## Bos taurus GCHFR, GTP cyclohydrolase 1 feedback regulatory protein

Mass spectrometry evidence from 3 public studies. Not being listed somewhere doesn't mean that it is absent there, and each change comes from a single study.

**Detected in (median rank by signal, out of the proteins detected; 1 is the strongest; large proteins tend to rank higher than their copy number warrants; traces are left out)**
  liver  no. 190 of 720 (1 study)
  anterior pituitary  no. 2500 of 3800 (1 study)
  kidney  no. 3500 of 5200 (1 study)